Candida albicans ERG12, Mevalonate kinase

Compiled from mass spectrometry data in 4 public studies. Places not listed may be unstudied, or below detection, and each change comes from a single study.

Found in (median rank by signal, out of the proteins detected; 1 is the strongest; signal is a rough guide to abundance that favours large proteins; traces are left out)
- cultured cells: no. 830 of 3600 (3 studies, 590 to 1500)
- bone marrow-derived macrophages (Mus musculus with Candida albicans): no. 3300 of 9300 (1 study)

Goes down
- Lee medium vs YNB minimal medium [Candida albicans SC5314 cells]: 2.6-fold (n=4)